## MRPS26, Small ribosomal subunit protein mS26 in Gallus gallus

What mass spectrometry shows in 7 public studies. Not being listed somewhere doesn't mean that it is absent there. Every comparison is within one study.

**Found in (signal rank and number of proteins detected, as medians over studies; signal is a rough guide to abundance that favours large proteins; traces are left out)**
- chondrogenic micromass culture	no. 1500 of 5900 (1 study)
- liver	no. 1600 of 5300 (1 study)
- midbrain	no. 1800 of 5800 (1 study)
- DT40 cells	no. 1900 of 5100 (2 studies, 1700 to 2000)
- brain	no. 3600 of 6300 (1 study)

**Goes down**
- chondrogenic micromass cultures from chicken embryonic limb bud chondroprogenitor cells; day 6 vs day 1 of chondrogenic culture: 1.7x (n=3)

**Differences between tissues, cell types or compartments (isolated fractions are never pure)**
- Gallus gallus embryo cells; migrasomes (trypsin) vs cell body: 2.2x higher (n=2)